Mus musculus Protein S100-A5 (S100a5) [P63084]

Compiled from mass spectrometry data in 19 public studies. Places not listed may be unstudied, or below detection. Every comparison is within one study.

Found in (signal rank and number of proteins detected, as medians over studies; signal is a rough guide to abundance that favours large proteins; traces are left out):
olfactory bulb [rank 460 of 5200 (2 studies, 100 to 820)]
forebrain [rank 1600 of 4700 (2 studies, 980 to 2100)]
brain [rank 2600 of 6700 (13 studies, middle half 2000 to 3200)]
cortex [rank 2200 of 4600 (2 studies, 590 to 3900)]
liver [rank 4800 of 11000 (1 study)]

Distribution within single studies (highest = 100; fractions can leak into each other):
brain 100, liver 22, kidney 14
olfactory bulb 100

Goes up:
brain of C57BL/6J mice | 4 weeks vs 1 week of age | 4x (n=9)

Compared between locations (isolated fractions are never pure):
Mus musculus | kidney vs brain | 7.1x lower (n=2)
Mus musculus | liver vs brain | 4.7x lower (n=2)